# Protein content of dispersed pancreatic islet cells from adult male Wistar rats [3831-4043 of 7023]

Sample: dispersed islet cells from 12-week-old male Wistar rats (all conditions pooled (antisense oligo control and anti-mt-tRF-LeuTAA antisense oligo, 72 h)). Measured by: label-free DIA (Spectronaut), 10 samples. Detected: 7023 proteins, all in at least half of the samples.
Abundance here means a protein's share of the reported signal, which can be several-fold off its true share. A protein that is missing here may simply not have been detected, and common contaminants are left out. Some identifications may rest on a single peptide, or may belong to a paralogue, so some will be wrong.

| rank | gene | name | amount (ppm) |
| --- | --- | --- | --- |
| 3831 | Col4a2 | Collagen type IV alpha 2 chain | 16 |
| 3832 | LOC100911713 | Protein C10 | 16 |
| 3833 | Rnf2 | E3 ubiquitin-protein ligase RING2 | 16 |
| 3834 | Ephx2 | Bifunctional epoxide hydrolase 2 | 16 |
| 3835 | Alad | Delta-aminolevulinic acid dehydratase | 16 |
| 3836 | Pcsk6 | Proprotein convertase subtilisin/kexin type 6 | 16 |
| 3837 | Crybb3 | Beta-crystallin B3 | 16 |
| 3838 | Rbbp5 | RB-binding protein 5, histone lysine methyltransferase complex subunit | 16 |
| 3839 | Rmnd5a | RING-type E3 ubiquitin transferase | 16 |
| 3840 | Ptrhd1 | Aminoacyl-tRNA hydrolase | 16 |
| 3841 | Mmab | Corrinoid adenosyltransferase | 16 |
| 3842 | Papola | Poly(A) polymerase | 16 |
| 3843 | Bloc1s4 | Biogenesis of lysosomal organelles complex 1 subunit 4 | 16 |
| 3844 | Mt-nd3 | NADH-ubiquinone oxidoreductase chain 3 | 16 |
| 3845 | Ttc9c | Tetratricopeptide repeat protein 9C | 16 |
| 3846 | Lxn | Latexin | 16 |
| 3847 | Nup160 | Nucleoporin 160 | 16 |
| 3848 | Mrps26 | Small ribosomal subunit protein mS26 | 16 |
| 3849 | Aftph | Aftiphilin | 16 |
| 3850 | Tbk1 | Similar to TANK-binding kinase 1 | 16 |
| 3851 | Specc1 | Sperm antigen with calponin homology and coiled-coil domains 1 | 16 |
| 3852 | Hars2 | Histidine--tRNA ligase | 16 |
| 3853 | Ppp1r9a | Neurabin-1 | 16 |
| 3854 | Pgs1 | CDP-diacylglycerol--glycerol-3-phosphate 3-phosphatidyltransferase | 16 |
| 3855 | Mak16 | Protein MAK16 homolog | 16 |
| 3856 | Aup1 | Lipid droplet-regulating VLDL assembly factor AUP1 | 16 |
| 3857 | Wnk2 | Non-specific serine/threonine protein kinase | 16 |
| 3858 | Zmynd8 | Zinc finger, MYND-type-containing 8 | 16 |
| 3859 | Ccdc88a | Coiled coil domain-containing 88A | 16 |
| 3860 | Gipc1 | PDZ domain-containing protein GIPC1 | 16 |
| 3861 | Tbc1d10b | TBC1 domain family, member 10b | 16 |
| 3862 | Naa20 | N(alpha)-acetyltransferase 20, NatB catalytic subunit | 16 |
| 3863 | Unk | Unk zinc finger | 16 |
| 3864 | Vmp1 | Vacuole membrane protein 1 | 16 |
| 3865 | Klhl22 | Kelch-like protein 22 | 16 |
| 3866 | Ccn3 | CCN family member 3 | 16 |
| 3867 | Lmf1 | Lipase maturation factor | 16 |
| 3868 | Stk38 | Serine/threonine kinase 38 | 16 |
| 3869 | Recql | ATP-dependent DNA helicase Q1 | 16 |
| 3870 | Tp53i11 | Tumor protein p53-inducible protein 11 | 16 |
| 3871 | Gck | Hexokinase-4 | 16 |
| 3872 | Rnf126 | RING-type E3 ubiquitin transferase | 16 |
| 3873 | Carm1 | Histone-arginine methyltransferase CARM1 | 16 |
| 3874 | Zswim8 | Zinc finger, SWIM-type-containing 8 | 16 |
| 3875 | Clcn3 | H(+)/Cl(-) exchange transporter 3 | 16 |
| 3876 | Gnl2 | Nucleolar GTP-binding protein 2 | 16 |
| 3877 | Shc1 | SHC-transforming protein 1 | 16 |
| 3878 | Slc2a1 | Solute carrier family 2, facilitated glucose transporter member 1 | 16 |
| 3879 | Gpx7 | Glutathione peroxidase | 16 |
| 3880 | Dmtn | Dematin actin-binding protein | 16 |
| 3881 | Mydgf | Myeloid-derived growth factor | 16 |
| 3882 | Dynll1 | Dynein light chain 1, cytoplasmic | 16 |
| 3883 | Abcc1 | Multidrug resistance-associated protein 1 | 16 |
| 3884 | Gpr108 | Protein GPR108 | 15 |
| 3885 | Rabif | Guanine nucleotide exchange factor MSS4 | 15 |
| 3886 | Dpp8 | Dipeptidylpeptidase 8 | 15 |
| 3887 | Cwc15 | Spliceosome-associated protein CWC15 homolog | 15 |
| 3888 | Dnajc17 | DnaJ homolog subfamily C member 17 | 15 |
| 3889 | Dnajb4 | DnaJ (Hsp40) homolog, subfamily B, member 4 | 15 |
| 3890 | Sh3kbp1 | SH3 domain-containing kinase-binding protein 1 | 15 |
| 3891 | Fdx2 | Ferredoxin 2 | 15 |
| 3892 | Ccdc92 | Coiled-coil domain-containing 92 | 15 |
| 3893 | Dr1 | Protein Dr1 | 15 |
| 3894 | Add3 | Gamma-adducin | 15 |
| 3895 | Sh3bgrl2 | SH3 domain-binding glutamic acid-rich-like protein | 15 |
| 3896 | Egfr | Receptor protein-tyrosine kinase | 15 |
| 3897 | Wdr74 | RCG47471, isoform CRA_a | 15 |
| 3898 | Glrx5 | Glutaredoxin 5 | 15 |
| 3899 | Pals1 | Protein PALS1 | 15 |
| 3900 | Rassf6 | Ras association domain-containing protein 6 | 15 |
| 3901 | Commd7 | COMM domain containing 7, isoform CRA_d | 15 |
| 3902 | Wdr81 | WD repeat-containing protein 81 | 15 |
| 3903 | Slc30a8 | Proton-coupled zinc antiporter SLC30A8 | 15 |
| 3904 | Rps6kc1 | Non-specific serine/threonine protein kinase | 15 |
| 3905 | Arhgef40 | Rho guanine nucleotide exchange factor 40 | 15 |
| 3906 | Mlst8 | G protein beta subunit-like | 15 |
| 3907 | Scamp4 | Secretory carrier-associated membrane protein 4 | 15 |
| 3908 | Tex2 | Testis expressed gene 2 | 15 |
| 3909 | Pkp4 | Plakophilin 4 | 15 |
| 3910 | Wasf3 | Wiskott-Aldrich syndrome protein family member | 15 |
| 3911 | Fhip1b | FHF complex subunit HOOK-interacting protein 1B | 15 |
| 3912 | Gtf2a1 | Transcription initiation factor IIA subunit 1 | 15 |
| 3913 | Pcmtd1 | Protein-L-isoaspartate (D-aspartate) O-methyltransferase domain-containing 1 | 15 |
| 3914 | Wdr18 | WD repeat-containing protein 18 | 15 |
| 3915 | Gas6 | Growth arrest-specific protein 6 | 15 |
| 3916 | Thg1l | Probable tRNA(His) guanylyltransferase | 15 |
| 3917 | Entpd4 | Ectonucleoside triphosphate diphosphohydrolase 4 | 15 |
| 3918 | A0A0G2JXG5 | Uncharacterized protein | 15 |
| 3919 | Fgfr1op2 | FGFR1 oncogene partner 2 homolog | 15 |
| 3920 | Ada | Adenosine deaminase | 15 |
| 3921 | Zng1 | Zinc-regulated GTPase metalloprotein activator 1 | 15 |
| 3922 | Ppp1r12c | Protein phosphatase 1 regulatory subunit | 15 |
| 3923 | Srpk1 | SRSF protein kinase 1 | 15 |
| 3924 | Ubtd2 | Ubiquitin domain containing 2 | 15 |
| 3925 | Dido1 | Death inducer-obliterator 1 | 15 |
| 3926 | Casp3 | Caspase-3 | 15 |
| 3927 | Hypk | Huntingtin-interacting protein K | 15 |
| 3928 | Tmsb15b2 | Thymosin beta | 15 |
| 3929 | Bloc1s3 | Biogenesis of lysosome-related organelles complex 1 subunit 3 | 15 |
| 3930 | Ebna1bp2 | EBNA1 binding protein 2 | 15 |
| 3931 | Nt5dc1 | 5'-nucleotidase domain containing 1 (Predicted), isoform CRA_a | 15 |
| 3932 | Tsr1 | RCG34104, isoform CRA_a | 15 |
| 3933 | Nrbp1 | Nuclear receptor binding protein | 15 |
| 3934 | Armt1 | Damage-control phosphatase ARMT1 | 15 |
| 3935 | Parp10 | Poly [ADP-ribose] polymerase | 15 |
| 3936 | March5 | Membrane-associated ring finger (C3HC4) 5 | 15 |
| 3937 | Prnp | Major prion protein | 15 |
| 3938 | Srcap | Snf2-related CREBBP activator protein | 15 |
| 3939 | Iba57 | Iron-sulfur cluster assembly factor IBA57 | 15 |
| 3940 | Gpx3 | Glutathione peroxidase 3 | 15 |
| 3941 | Upf3b | UPF3 regulator of nonsense transcripts homolog B (Yeast) (Predicted) | 15 |
| 3942 | Trim21 | RING-type E3 ubiquitin transferase | 15 |
| 3943 | Samd9 | Sterile alpha motif domain-containing 9 | 15 |
| 3944 | Mrps17 | Mitochondrial ribosomal protein S17 | 15 |
| 3945 | Dhrs13 | Dehydrogenase/reductase 13 | 15 |
| 3946 | Ube2e3 | Ubiquitin-conjugating enzyme E2E 3 | 15 |
| 3947 | Ppp4r3a | Protein phosphatase 4, regulatory subunit 3A | 15 |
| 3948 | Cxcl10 | C-X-C motif chemokine 10 | 15 |
| 3949 | Ythdc1 | YTH domain-containing protein 1 | 15 |
| 3950 | Prmt3 | Protein arginine N-methyltransferase 3 | 15 |
| 3951 | ifitm3 | Interferon-induced transmembrane protein 3 | 15 |
| 3952 | Gk | Glycerol kinase | 15 |
| 3953 | Snf8 | Vacuolar-sorting protein SNF8 | 15 |
| 3954 | Bcl7b | BAF chromatin-remodeling complex subunit BCL7B | 15 |
| 3955 | Arhgef16 | LOC687105 protein | 15 |
| 3956 | Tmem263 | RGD1563325 protein | 15 |
| 3957 | Entpd1 | Ectonucleoside triphosphate diphosphohydrolase 1 | 15 |
| 3958 | Phka1 | Phosphorylase b kinase regulatory subunit | 15 |
| 3959 | Wdr43 | WD repeat-containing protein 43 | 15 |
| 3960 | Atxn7l3b | Ataxin 7-like 3B | 15 |
| 3961 | Coq3 | Ubiquinone biosynthesis O-methyltransferase, mitochondrial | 15 |
| 3962 | Ube2q1 | Ubiquitin-conjugating enzyme E2 Q1 | 15 |
| 3963 | Tfcp2 | Transcription factor CP2 | 15 |
| 3964 | Ccnk | Ccnk protein | 15 |
| 3965 | Bloc1s1 | Biogenesis of lysosome-related organelles complex 1 subunit 1 | 15 |
| 3966 | Tapt1 | Transmembrane anterior posterior transformation 1 | 15 |
| 3967 | Mrpl23 | Large ribosomal subunit protein uL23m | 15 |
| 3968 | Stk25 | Serine/threonine kinase 25 | 15 |
| 3969 | Arfrp1 | ADP-ribosylation factor-related protein 1 | 15 |
| 3970 | Uri1 | Similar to NNX3 (Predicted) | 15 |
| 3971 | Dstyk | Dual serine/threonine and tyrosine protein kinase | 15 |
| 3972 | Soga3 | SOGA family member 3 | 15 |
| 3973 | Ssh3 | Protein phosphatase Slingshot homolog 3 | 15 |
| 3974 | Bak1 | BAK protein | 15 |
| 3975 | Pqbp1 | Polyglutamine-binding protein 1 | 15 |
| 3976 | Wars2 | Tryptophanyl-tRNA synthetase | 15 |
| 3977 | Ormdl2 | ORM1-like protein | 15 |
| 3978 | Hsdl1 | Inactive hydroxysteroid dehydrogenase-like protein 1 | 14 |
| 3979 | Stard3nl | STARD3 N-terminal like, isoform CRA_a | 14 |
| 3980 | Xylb | Xylulose kinase | 14 |
| 3981 | Noc2l | Nucleolar complex protein 2 homolog | 14 |
| 3982 | Uqcc1 | RCG37273, isoform CRA_a | 14 |
| 3983 | Hebp1 | Hebp1 protein | 14 |
| 3984 | Retreg3 | Fam134c protein | 14 |
| 3985 | Cpeb4 | Cytoplasmic polyadenylation element-binding protein 4 | 14 |
| 3986 | Mcf2l | Guanine nucleotide exchange factor DBS | 14 |
| 3987 | B3gnt2 | Hexosyltransferase | 14 |
| 3988 | Lamtor2 | Late endosomal/lysosomal adaptor, MAPK and MTOR activator 2 | 14 |
| 3989 | Cnn1 | Calponin-1 | 14 |
| 3990 | Slitrk6 | SLIT and NTRK-like family, member 6 | 14 |
| 3991 | Decr2 | Peroxisomal 2,4-dienoyl-CoA reductase [(3E)-enoyl-CoA-producing] | 14 |
| 3992 | Plscr3 | Phospholipid scramblase 3 | 14 |
| 3993 | Pcif1 | PDX1 C-terminal-inhibiting factor 1 | 14 |
| 3994 | Ak4 | Adenylate kinase 4, mitochondrial | 14 |
| 3995 | Diaph2 | Diaphanous-related formin 2 | 14 |
| 3996 | Git2 | ARF GTPase-activating protein GIT2 | 14 |
| 3997 | Nelfa | Negative elongation factor complex member A | 14 |
| 3998 | Gpkow | G patch domain and KOW motifs | 14 |
| 3999 | Slc37a1 | Solute carrier family 37 (Glycerol-3-phosphate transporter), member 1 | 14 |
| 4000 | Slc30a5 | Solute carrier family 30 (Zinc transporter), member 5 (Predicted) | 14 |
| 4001 | Xpo4 | Exportin 4 | 14 |
| 4002 | Ncbp3 | Nuclear cap-binding protein subunit 3 | 14 |
| 4003 | Sms | Spermine synthase | 14 |
| 4004 | Myo9b | Unconventional myosin-IXb | 14 |
| 4005 | Uvrag | Similar to UV radiation resistance associated, isoform CRA_d | 14 |
| 4006 | Trim27 | RING-type E3 ubiquitin transferase | 14 |
| 4007 | mrpl11 | Mitochondrial ribosomal protein L11 | 14 |
| 4008 | Tor2a | Torsin-2A | 14 |
| 4009 | Q6AY72 | UPF0449 protein C19orf25 homolog | 14 |
| 4010 | Swi5 | DNA repair protein SWI5 homolog | 14 |
| 4011 | Trappc5 | Trafficking protein particle complex subunit 5 | 14 |
| 4012 | Baiap3 | BAI1-associated protein 3 | 14 |
| 4013 | Mrpl3 | 39S ribosomal protein L3, mitochondrial | 14 |
| 4014 | Trappc2l | Trafficking protein particle complex subunit 2-like protein | 14 |
| 4015 | Polr2i | DNA-directed RNA polymerase subunit | 14 |
| 4016 | Galt | Galactose-1-phosphate uridylyltransferase | 14 |
| 4017 | Itm2c | Integral membrane protein 2C | 14 |
| 4018 | Thoc6 | THO complex subunit 6 homolog | 14 |
| 4019 | Rap2a | Ras-related protein Rap-2 | 14 |
| 4020 | Ostm1 | Osteoclastogenesis-associated transmembrane protein 1 | 14 |
| 4021 | Dnttip2 | Deoxynucleotidyltransferase, terminal,-interacting protein 2 | 14 |
| 4022 | Gnai1 | Guanine nucleotide-binding protein G(i) subunit alpha-1 | 14 |
| 4023 | Morf4l1 | Mortality factor 4-like protein 1 | 14 |
| 4024 | RGD1308134 | RCG33221, isoform CRA_c | 14 |
| 4025 | Trappc1 | Trafficking protein particle complex subunit 1 | 14 |
| 4026 | Slc12a7 | Solute carrier family 12 member 7 | 14 |
| 4027 | Arhgap18 | Rho GTPase activating protein 18 (Predicted), isoform CRA_a | 14 |
| 4028 | Trmt5 | tRNA (guanine(37)-N1)-methyltransferase | 14 |
| 4029 | Itpr1 | Inositol 1,4,5-trisphosphate-gated calcium channel ITPR1 | 14 |
| 4030 | Eogt | EGF domain-specific O-linked N-acetylglucosamine transferase | 14 |
| 4031 | Pycard | PYD and CARD domain-containing | 14 |
| 4032 | Zfp219 | Zinc finger protein 219 | 14 |
| 4033 | Traf6 | TNF receptor-associated factor 6 | 14 |
| 4034 | Fnbp1l | Formin-binding protein 1-like | 14 |
| 4035 | Pex10 | Peroxisomal biogenesis factor 10 | 14 |
| 4036 | Tex10 | Testis expressed gene 10 (Predicted) | 14 |
| 4037 | Polr2d | Polymerase (RNA) II (DNA directed) polypeptide D (Predicted) | 14 |
| 4038 | Borcs6 | BLOC-1-related complex subunit 6 | 14 |
| 4039 | Vezt | Vezatin | 14 |
| 4040 | Bace2 | Beta-secretase 2 | 14 |
| 4041 | Stom | RCG45489, isoform CRA_a | 14 |
| 4042 | Dis3l2 | DIS3-like exonuclease 2 | 14 |
| 4043 | Xxylt1 | Xyloside xylosyltransferase 1 | 14 |